Title: FAM21 – WASH complex subunit 2 in Drosophila melanogaster [A1ZBW7]

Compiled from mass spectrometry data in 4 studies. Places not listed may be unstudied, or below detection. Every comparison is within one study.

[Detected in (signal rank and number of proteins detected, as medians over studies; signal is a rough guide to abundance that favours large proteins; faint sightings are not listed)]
  prepupa [no. 2500 of 6900 (1 study)]
  larva [no. 2900 of 5000 (1 study)]
  testis [no. 3800 of 5700 (1 study)]

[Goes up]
  dissected guts of adult male Drosophila melanogaster | P. entomophila infection (16 h) vs uninfected | quantified only in male 16 h infected (n=5)

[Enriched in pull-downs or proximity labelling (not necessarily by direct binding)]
  anti-GFP pull-downs from salivary glands of third instar Drosophila melanogaster larvae | MIM-Emerald pull-down vs yw control pull-down | 4.5x (n=4)